# DDX1 (ATP-dependent RNA helicase) in Macaca mulatta

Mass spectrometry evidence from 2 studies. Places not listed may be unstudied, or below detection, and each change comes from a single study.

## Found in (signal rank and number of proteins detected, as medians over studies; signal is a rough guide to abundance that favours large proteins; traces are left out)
  entorhinal cortex	rank 70 of 1300 (1 study)
  primary visual cortex	rank 130 of 1200 (1 study)
  pituitary gland	rank 370 of 7200 (1 study)
  dorsolateral prefrontal cortex	rank 170 of 1100 (1 study)
  ovary	rank 360 of 4400 (1 study)
  adrenal gland	rank 530 of 7100 (1 study)
  stomach	rank 620 of 6600 (1 study)
  skin of back	rank 590 of 5300 (1 study)
  thyroid gland	rank 580 of 5000 (1 study)
  cecum	rank 690 of 6500 (1 study)
  spleen	rank 690 of 6400 (1 study)
  supramarginal gyrus	rank 700 of 6200 (1 study)
  uterus	rank 640 of 4800 (1 study)
  carotid artery	rank 640 of 4500 (1 study)
  superior temporal gyrus	rank 760 of 6000 (1 study)
  kidney	rank 750 of 5900 (1 study)
  hypothalamus	rank 790 of 6100 (1 study)
  hippocampus	rank 830 of 5800 (1 study)
  aortic arch	rank 790 of 4800 (1 study)
  duodenum	rank 890 of 5900 (1 study)
  frontal pole	rank 900 of 6000 (1 study)
  lung	rank 930 of 6200 (1 study)
  pancreas	rank 880 of 5300 (1 study)
  femoral artery	rank 890 of 3500 (1 study)
  liver	rank 1100 of 4900 (1 study)